# Oryza sativa Os05g0345100 protein (Os05g0345100) [A0A0P0WL29]

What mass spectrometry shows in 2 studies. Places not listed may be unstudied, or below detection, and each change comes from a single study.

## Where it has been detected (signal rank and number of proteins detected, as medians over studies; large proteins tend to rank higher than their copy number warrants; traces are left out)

shoot (Oryza sativa with Rhizoctonia solani); no. 1900 of 4300 (1 study)
shoot; no. 1900 of 4300 (1 study)
leaf; no. 5100 of 7500 (1 study)